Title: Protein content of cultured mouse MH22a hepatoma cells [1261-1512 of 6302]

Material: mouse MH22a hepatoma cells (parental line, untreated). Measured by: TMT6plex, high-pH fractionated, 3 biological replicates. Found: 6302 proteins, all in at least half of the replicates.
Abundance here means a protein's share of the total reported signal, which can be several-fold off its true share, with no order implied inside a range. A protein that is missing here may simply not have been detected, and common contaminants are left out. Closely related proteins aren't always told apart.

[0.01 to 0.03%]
{"Gene": "Aacs", "Name": "Acetoacetyl-CoA synthetase"}
{"Gene": "Abcc4", "Name": "ATP-binding cassette sub-family C member 4"}
{"Gene": "Acadl", "Name": "Long-chain specific acyl-CoA dehydrogenase, mitochondrial"}
{"Gene": "Acot7", "Name": "Cytosolic acyl coenzyme A thioester hydrolase"}
{"Gene": "Acsl4", "Name": "Long-chain-fatty-acid--CoA ligase 4"}
{"Gene": "Actl6a", "Name": "Actin-like 6A, isoform CRA_a"}
{"Gene": "Ada", "Name": "Adenosine deaminase"}
{"Gene": "Ahcyl1", "Name": "S-adenosylhomocysteine hydrolase-like protein 1"}
{"Gene": "Aimp1", "Name": "Aminoacyl tRNA synthase complex-interacting multifunctional protein 1"}
{"Gene": "Als2", "Name": "Alsin"}
{"Gene": "Ampd2", "Name": "AMP deaminase 2"}
{"Gene": "Ampd3", "Name": "AMP deaminase 3"}
{"Gene": "Ankhd1", "Name": "Protein Ankhd1"}
{"Gene": "Ankmy2", "Name": "Ankyrin repeat and MYND domain-containing protein 2"}
{"Gene": "Ankrd28", "Name": "Serine/threonine-protein phosphatase 6 regulatory ankyrin repeat subunit A"}
{"Gene": "Ap1m1", "Name": "AP-1 complex subunit mu-1"}
{"Gene": "Apmap", "Name": "Adipocyte plasma membrane-associated protein"}
{"Gene": "Arhgef7", "Name": "Rho guanine nucleotide exchange factor (GEF7), isoform CRA_a"}
{"Gene": "Arpc5", "Name": "Actin-related protein 2/3 complex subunit 5"}
{"Gene": "Asap1", "Name": "Arf-GAP with SH3 domain, ANK repeat and PH domain-containing protein 1"}
{"Gene": "Asns", "Name": "Asparagine synthetase [glutamine-hydrolyzing]"}
{"Gene": "Atp2a3", "Name": "Calcium-transporting ATPase"}
{"Gene": "Atp6v1a", "Name": "V-type proton ATPase catalytic subunit A"}
{"Gene": "Atp7a", "Name": "Copper-transporting ATPase 1"}
{"Gene": "Bag2", "Name": "BAG family molecular chaperone regulator 2"}
{"Gene": "Baz2a", "Name": "Bromodomain adjacent to zinc finger domain protein 2A"}
{"Gene": "Bcam", "Name": "Basal cell adhesion molecule"}
{"Gene": "Bcap29", "Name": "B-cell receptor-associated protein 29"}
{"Gene": "Blmh", "Name": "Bleomycin hydrolase"}
{"Gene": "Blvrb", "Name": "Biliverdin reductase B (Flavin reductase (NADPH))"}
{"Gene": "Brd3", "Name": "Bromodomain-containing protein 3"}
{"Gene": "Camk2g", "Name": "Calcium/calmodulin-dependent protein kinase type II subunit gamma"}
{"Gene": "Cbfb", "Name": "Core-binding factor subunit beta"}
{"Gene": "Cbr1", "Name": "Carbonyl reductase 1"}
{"Gene": "Cbx5", "Name": "Chromobox protein homolog 5"}
{"Gene": "Cdc40", "Name": "Pre-mRNA-processing factor 17"}
{"Gene": "Cdk4", "Name": "Cyclin-dependent kinase 4"}
{"Gene": "Cdv3", "Name": "Protein CDV3"}
{"Gene": "Cdyl", "Name": "Chromodomain Y-like protein"}
{"Gene": "Ciapin1", "Name": "Anamorsin"}
{"Gene": "Cirbp", "Name": "Cold-inducible RNA-binding protein"}
{"Gene": "Clcc1", "Name": "Chloride channel CLIC-like 1, isoform CRA_a"}
{"Gene": "Clic4", "Name": "Chloride intracellular channel protein"}
{"Gene": "Clptm1", "Name": "Putative lipid scramblase CLPTM1"}
{"Gene": "Cnbp", "Name": "CCHC-type zinc finger nucleic acid binding protein"}
{"Gene": "Coro1b", "Name": "Coronin"}
{"Gene": "Cox4i1", "Name": "Cytochrome c oxidase subunit 4 isoform 1, mitochondrial"}
{"Gene": "Cpne3", "Name": "Copine-3"}
{"Gene": "Cpsf7", "Name": "Cleavage and polyadenylation specificity factor subunit 7"}
{"Gene": "Crnkl1", "Name": "Crooked neck-like protein 1"}
{"Gene": "Cstf3", "Name": "Cleavage stimulation factor subunit 3"}
{"Gene": "Ctbp1", "Name": "C-terminal-binding protein 1"}
{"Gene": "Cux1", "Name": "Homeobox protein cut-like"}
{"Gene": "Cyp20a1", "Name": "Cytochrome P450 20A1"}
{"Gene": "Cyp51a1", "Name": "Lanosterol 14-alpha demethylase"}
{"Gene": "Ddx10", "Name": "Probable ATP-dependent RNA helicase DDX10"}
{"Gene": "Dhcr24", "Name": "Delta(24)-sterol reductase"}
{"Gene": "Dhx37", "Name": "DEAH (Asp-Glu-Ala-His) box polypeptide 37"}
{"Gene": "Dnajc21", "Name": "DnaJ homolog subfamily C member 21"}
{"Gene": "Dnajc7", "Name": "DnaJ homolog subfamily C member 7"}
{"Gene": "Dzip3", "Name": "E3 ubiquitin-protein ligase DZIP3"}
{"Gene": "Eefsec", "Name": "Selenocysteine-specific elongation factor"}
{"Gene": "Ehmt2", "Name": "Histone-lysine N-methyltransferase EHMT2"}
{"Gene": "Elp1", "Name": "Elongator complex protein 1"}
{"Gene": "Epb41", "Name": "Protein 4.1"}
{"Gene": "Epb41l1", "Name": "Band 4.1-like protein 1"}
{"Gene": "Eps15", "Name": "Epidermal growth factor receptor substrate 15"}
{"Gene": "Erap1", "Name": "Endoplasmic reticulum aminopeptidase 1"}
{"Gene": "Espl1", "Name": "Separin"}
{"Gene": "Esyt1", "Name": "Extended synaptotagmin-1"}
{"Gene": "Etf1", "Name": "Eukaryotic peptide chain release factor subunit 1"}
{"Gene": "Exoc5", "Name": "Exocyst complex component 5"}
{"Gene": "Exoc8", "Name": "Exocyst complex component 8"}
{"Gene": "Faf1", "Name": "FAS-associated factor 1"}
{"Gene": "Farsa", "Name": "Phenylalanine--tRNA ligase alpha subunit"}
{"Gene": "Fkbp10", "Name": "Peptidyl-prolyl cis-trans isomerase FKBP10"}
{"Gene": "Fkbp8", "Name": "Peptidyl-prolyl cis-trans isomerase FKBP8"}
{"Gene": "Fkbp9", "Name": "Peptidyl-prolyl cis-trans isomerase FKBP9"}
{"Gene": "Fyco1", "Name": "FYVE and coiled-coil domain-containing protein 1"}
{"Gene": "Gatad2b", "Name": "Transcriptional repressor p66-beta"}
{"Gene": "Gm20425", "Name": "Protein Gm20425"}
{"Gene": "Golga5", "Name": "Golgin subfamily A member 5"}
{"Gene": "Gpatch1", "Name": "G patch domain-containing protein 1"}
{"Gene": "Gsdmd", "Name": "Gasdermin-D"}
{"Gene": "Gspt1", "Name": "Eukaryotic peptide chain release factor GTP-binding subunit ERF3A"}
{"Gene": "Gsto1", "Name": "Glutathione S-transferase omega-1"}
{"Gene": "Hars1", "Name": "Histidine--tRNA ligase, cytoplasmic"}
{"Gene": "Hells", "Name": "Lymphocyte-specific helicase"}
{"Gene": "Herc2", "Name": "E3 ubiquitin-protein ligase HERC2"}
{"Gene": "Hmgb2", "Name": "High mobility group protein B2"}
{"Gene": "Hmgcs1", "Name": "Hydroxymethylglutaryl-CoA synthase, cytoplasmic"}
{"Gene": "Hmmr", "Name": "Hyaluronan mediated motility receptor"}
{"Gene": "Igf2bp1", "Name": "Insulin-like growth factor 2 mRNA-binding protein 1"}
{"Gene": "Ik", "Name": "Protein Red"}
{"Gene": "Ilkap", "Name": "Integrin-linked kinase-associated serine/threonine phosphatase 2C"}
{"Gene": "Ipo11", "Name": "Importin-11"}
{"Gene": "Kif1b", "Name": "Kinesin-like protein KIF1B"}
{"Gene": "Leo1", "Name": "RNA polymerase-associated protein LEO1"}
{"Gene": "Lgals3", "Name": "Galectin-3"}
{"Gene": "Lig3", "Name": "DNA ligase"}
{"Gene": "Lnpep", "Name": "Leucyl-cystinyl aminopeptidase"}
{"Gene": "Mapk14", "Name": "Mitogen-activated protein kinase 14"}
{"Gene": "Mapre1", "Name": "Microtubule-associated protein RP/EB family member 1"}
{"Gene": "Mark3", "Name": "MAP/microtubule affinity-regulating kinase 3"}
{"Gene": "Mccc1", "Name": "Methylcrotonoyl-CoA carboxylase subunit alpha, mitochondrial"}
{"Gene": "Mdc1", "Name": "Mediator of DNA damage checkpoint protein 1"}
{"Gene": "Mprip", "Name": "Myosin phosphatase Rho-interacting protein"}
{"Gene": "Mrpl37", "Name": "Large ribosomal subunit protein mL37"}
{"Gene": "Msh3", "Name": "DNA mismatch repair protein Msh3"}
{"Gene": "Mycbp2", "Name": "E3 ubiquitin-protein ligase MYCBP2"}
{"Gene": "Mydgf", "Name": "Myeloid-derived growth factor"}
{"Gene": "Naa35", "Name": "N-alpha-acetyltransferase 35, NatC auxiliary subunit"}
{"Gene": "Naca", "Name": "Nascent polypeptide-associated complex subunit alpha, muscle-specific form"}
{"Gene": "Nadk2", "Name": "NAD kinase 2, mitochondrial"}
{"Gene": "Ncbp3", "Name": "Nuclear cap-binding protein subunit 3"}
{"Gene": "Ncor2", "Name": "Nuclear receptor corepressor 2"}
{"Gene": "Ndufb5", "Name": "NADH dehydrogenase (Ubiquinone) 1 beta subcomplex, 5, isoform CRA_e"}
{"Gene": "Nfkb1", "Name": "Nuclear factor NF-kappa-B p105 subunit"}
{"Gene": "Nle1", "Name": "Notchless protein homolog 1"}
{"Gene": "Nol9", "Name": "Polynucleotide 5'-hydroxyl-kinase NOL9"}
{"Gene": "Nucks1", "Name": "Nuclear ubiquitous casein and cyclin-dependent kinase substrate 1"}
{"Gene": "Nup85", "Name": "Nuclear pore complex protein Nup85"}
{"Gene": "Ofd1", "Name": "Oral-facial-digital syndrome 1 gene homolog (Human)"}
{"Gene": "Pabpc4", "Name": "Polyadenylate-binding protein"}
{"Gene": "Pacs1", "Name": "Phosphofurin acidic cluster sorting protein 1"}
{"Gene": "Pak1ip1", "Name": "p21-activated protein kinase-interacting protein 1"}
{"Gene": "Palm", "Name": "Paralemmin-1"}
{"Gene": "Parp2", "Name": "Poly [ADP-ribose] polymerase 2"}
{"Gene": "Pdhb", "Name": "Pyruvate dehydrogenase E1 component subunit beta, mitochondrial"}
{"Gene": "Pdxdc1", "Name": "Pyridoxal-dependent decarboxylase domain-containing protein 1"}
{"Gene": "Pelo", "Name": "Protein pelota homolog"}
{"Gene": "Pex6", "Name": "Peroxisomal ATPase PEX6"}
{"Gene": "Pfdn2", "Name": "Prefoldin subunit 2"}
{"Gene": "Pgm2l1", "Name": "Glucose 1,6-bisphosphate synthase"}
{"Gene": "Pgm3", "Name": "Phosphoacetylglucosamine mutase"}
{"Gene": "Phf3", "Name": "PHD finger protein 3"}
{"Gene": "Phip", "Name": "PH-interacting protein"}
{"Gene": "Phka2", "Name": "Phosphorylase b kinase regulatory subunit alpha, liver isoform"}
{"Gene": "Phpt1", "Name": "14 kDa phosphohistidine phosphatase"}
{"Gene": "Pkn2", "Name": "Serine/threonine-protein kinase N2"}
{"Gene": "Pnp", "Name": "Purine nucleoside phosphorylase"}
{"Gene": "Pom121", "Name": "Nuclear envelope pore membrane protein POM 121"}
{"Gene": "Pop1", "Name": "Blood vessel epicardial substance"}
{"Gene": "Pphln1", "Name": "Periphilin 1, isoform CRA_a"}
{"Gene": "Ppid", "Name": "Peptidyl-prolyl cis-trans isomerase D"}
{"Gene": "Ppm1b", "Name": "Protein phosphatase 1B"}
{"Gene": "Ppp6r3", "Name": "Serine/threonine-protein phosphatase 6 regulatory subunit 3"}
{"Gene": "Prkaa1", "Name": "5'-AMP-activated protein kinase catalytic subunit alpha-1"}
{"Gene": "Prkca", "Name": "Protein kinase C"}
{"Gene": "Prkcd", "Name": "Protein kinase C delta type"}
{"Gene": "Prmt1", "Name": "Protein arginine N-methyltransferase 1"}
{"Gene": "Prpf19", "Name": "Pre-mRNA-processing factor 19"}
{"Gene": "Prpf3", "Name": "U4/U6 small nuclear ribonucleoprotein Prp3"}
{"Gene": "Psmd7", "Name": "26S proteasome non-ATPase regulatory subunit 7"}
{"Gene": "Ptpn1", "Name": "Tyrosine-protein phosphatase non-receptor type 1"}
{"Gene": "Ptpn12", "Name": "Tyrosine-protein phosphatase non-receptor type 12"}
{"Gene": "Pus10", "Name": "tRNA pseudouridine synthase Pus10"}
{"Gene": "Pwp1", "Name": "Periodic tryptophan protein 1 homolog"}
{"Gene": "Pxn", "Name": "Paxillin"}
{"Gene": "Rab14", "Name": "RAB14 protein"}
{"Gene": "Rab3gap1", "Name": "Rab3 GTPase-activating protein catalytic subunit"}
{"Gene": "Ranbp1", "Name": "Ran-specific GTPase-activating protein"}
{"Gene": "Rbbp4", "Name": "Histone-binding protein RBBP4"}
{"Gene": "Rbbp5", "Name": "Retinoblastoma-binding protein 5"}
{"Gene": "Rbm33", "Name": "RNA-binding protein 33"}
{"Gene": "Rcc1", "Name": "Rcc1 protein"}
{"Gene": "Rdh11", "Name": "Retinol dehydrogenase 11"}
{"Gene": "Rheb", "Name": "GTP-binding protein Rheb"}
{"Gene": "Rnf20", "Name": "E3 ubiquitin-protein ligase BRE1A"}
{"Gene": "Rnf40", "Name": "E3 ubiquitin-protein ligase BRE1B"}
{"Gene": "Rnmt", "Name": "mRNA cap guanine-N(7) methyltransferase"}
{"Gene": "Rpap1", "Name": "RNA polymerase II-associated protein 1"}
{"Gene": "Rpap3", "Name": "RNA polymerase II-associated protein 3"}
{"Gene": "Rpl17", "Name": "Large ribosomal subunit protein uL22"}
{"Gene": "Rpl18", "Name": "Large ribosomal subunit protein eL18"}
{"Gene": "Rpl27a", "Name": "Large ribosomal subunit protein uL15"}
{"Gene": "Rpl35a", "Name": "Large ribosomal subunit protein eL33"}
{"Gene": "Rps13", "Name": "Small ribosomal subunit protein uS15"}
{"Gene": "Rptor", "Name": "Regulatory-associated protein of mTOR"}
{"Gene": "Rragc", "Name": "Ras-related GTP-binding protein C"}
{"Gene": "Sae1", "Name": "SUMO-activating enzyme subunit 1"}
{"Gene": "Scfd1", "Name": "Sec1 family domain-containing protein 1"}
{"Gene": "Scyl2", "Name": "SCY1-like protein 2"}
{"Gene": "Sec16a", "Name": "Protein transport protein Sec16A"}
{"Gene": "Sec23a", "Name": "Protein transport protein Sec23A"}
{"Gene": "Sec62", "Name": "Translocation protein SEC62"}
{"Gene": "Seh1l", "Name": "Nucleoporin SEH1"}
{"Gene": "Sepsecs", "Name": "O-phosphoseryl-tRNA(Sec) selenium transferase"}
{"Gene": "Setd2", "Name": "Histone-lysine N-methyltransferase SETD2"}
{"Gene": "Skic2", "Name": "Superkiller complex protein 2"}
{"Gene": "Smek1", "Name": "Serine/threonine-protein phosphatase 4 regulatory subunit 3A"}
{"Gene": "Smpd4", "Name": "Sphingomyelin phosphodiesterase 4"}
{"Gene": "Snrpd2", "Name": "Small nuclear ribonucleoprotein Sm D2"}
{"Gene": "Snx8", "Name": "Sorting nexin-8"}
{"Gene": "Sos1", "Name": "Son of sevenless homolog 1"}
{"Gene": "Spdl1", "Name": "Protein Spindly"}
{"Gene": "Specc1l", "Name": "Cytospin-A"}
{"Gene": "Sptlc1", "Name": "Serine palmitoyltransferase 1"}
{"Gene": "Srbd1", "Name": "S1 RNA-binding domain-containing protein 1"}
{"Gene": "Srsf3", "Name": "Serine/arginine-rich splicing factor 3"}
{"Gene": "Stat1", "Name": "Signal transducer and activator of transcription"}
{"Gene": "Stoml2", "Name": "Stomatin-like protein 2, mitochondrial"}
{"Gene": "Stx4", "Name": "Syntaxin-4"}
{"Gene": "Stxbp1", "Name": "Syntaxin-binding protein 1"}
{"Gene": "Sun1", "Name": "SUN domain-containing protein 1"}
{"Gene": "Surf6", "Name": "Surfeit locus protein 6"}
{"Gene": "Tagln2", "Name": "Transgelin-2"}
{"Gene": "Taok1", "Name": "non-specific serine/threonine protein kinase"}
{"Gene": "Tbc1d15", "Name": "TBC1 domain family member 15"}
{"Gene": "Tbca", "Name": "Tubulin-specific chaperone A"}
{"Gene": "Thumpd1", "Name": "THUMP domain-containing protein 1"}
{"Gene": "Thumpd3", "Name": "tRNA (guanine(6)-N(2))-methyltransferase THUMP3"}
{"Gene": "Timeless", "Name": "Protein timeless homolog"}
{"Gene": "Tiprl", "Name": "TIP41-like protein"}
{"Gene": "Tmed9", "Name": "Tmed9 protein"}
{"Gene": "Tmem214", "Name": "Transmembrane protein 214"}
{"Gene": "Tmod3", "Name": "Tropomodulin-3"}
{"Gene": "Topbp1", "Name": "DNA topoisomerase 2-binding protein 1"}
{"Gene": "Tpm4", "Name": "Tropomyosin alpha-4 chain"}
{"Gene": "Trim16", "Name": "Tripartite motif-containing protein 16"}
{"Gene": "Trim32", "Name": "E3 ubiquitin-protein ligase TRIM32"}
{"Gene": "Trmt5", "Name": "tRNA (guanine(37)-N(1))-methyltransferase"}
{"Gene": "Trmt6", "Name": "tRNA (adenine(58)-N(1))-methyltransferase non-catalytic subunit TRM6"}
{"Gene": "Tst", "Name": "Thiosulfate sulfurtransferase"}
{"Gene": "Ttc1", "Name": "Tetratricopeptide repeat protein 1"}
{"Gene": "Ttll12", "Name": "Tubulin--tyrosine ligase-like protein 12"}
{"Gene": "Tubb6", "Name": "Tubulin beta-6 chain"}
{"Gene": "Twf1", "Name": "Twinfilin-1"}
{"Gene": "Txndc5", "Name": "Thioredoxin domain-containing protein 5"}
{"Gene": "Ubap2", "Name": "Ubiquitin-associated protein 2"}
{"Gene": "Ube2d3", "Name": "Ubiquitin-conjugating enzyme E2 D3"}
{"Gene": "Uqcrc1", "Name": "Cytochrome b-c1 complex subunit 1, mitochondrial"}
{"Gene": "Urb2", "Name": "Protein Urb2"}
{"Gene": "Utp14a", "Name": "U3 small nucleolar RNA-associated protein 14 homolog A"}
{"Gene": "Vac14", "Name": "Protein VAC14 homolog"}
{"Gene": "Vbp1", "Name": "Prefoldin subunit 3"}
{"Gene": "Vps11", "Name": "Vacuolar protein sorting-associated protein 11 homolog"}
{"Gene": "Vps33b", "Name": "Vacuolar protein sorting-associated protein 33B"}
{"Gene": "Vps35l", "Name": "Protein 9030624J02Rik"}
{"Gene": "Vps36", "Name": "Vacuolar protein sorting 36 (Yeast)"}
{"Gene": "Vps4b", "Name": "Vacuolar protein sorting-associated protein 4B"}
{"Gene": "Washc5", "Name": "WASH complex subunit 5"}
{"Gene": "Wdr11", "Name": "Bromodomain and WD repeat domain containing 2, isoform CRA_a"}
{"Gene": "Wdr37", "Name": "WD repeat-containing protein 37"}
{"Gene": "Xpo5", "Name": "Exportin-5"}
{"Gene": "Ythdf2", "Name": "YTH domain-containing family protein 2"}
{"Gene": "Ywhah", "Name": "14-3-3 protein eta"}
{"Gene": "Zcchc11", "Name": "Terminal uridylyltransferase 4"}
{"Gene": "Zmpste24", "Name": "CAAX prenyl protease 1 homolog"}
{"Gene": "Zmym2", "Name": "Zinc finger MYM-type protein 2"}
{"Gene": "Zmynd8", "Name": "Protein Zmynd8"}
{"Gene": "Znf280c", "Name": "Zinc finger protein 280C"}